Kinetoplastid membrane protein 11 (KMP-11) in Trypanosoma cruzi [Q9U6Z1]

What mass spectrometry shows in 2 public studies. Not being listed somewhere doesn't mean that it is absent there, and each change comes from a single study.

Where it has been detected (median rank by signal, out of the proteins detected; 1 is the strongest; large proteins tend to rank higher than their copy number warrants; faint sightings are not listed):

• cultured cells [no. 8 of 1900 (1 study)]
• cultured cells [no. 100 of 2600 (2 studies, 5 to 200)]
• cultured cells (Trypanosoma cruzi with Rattus norvegicus) [no. 120 of 3100 (1 study)]

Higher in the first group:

• Trypanosoma cruzi Sylvio X10 metacyclic trypomastigotes purified from culture vs Trypanosoma cruzi Sylvio X10 epimastigotes from axenic culture | metacyclic trypomastigotes vs epimastigotes | 1.9x (n=4)
• Trypanosoma cruzi Sylvio X10 cell culture-derived trypomastigotes from infected H9-C2 cardiomyocyte cultures vs Trypanosoma cruzi Sylvio X10 epimastigotes from axenic culture | cell-derived trypomastigotes vs epimastigotes | 1.7x (n=4)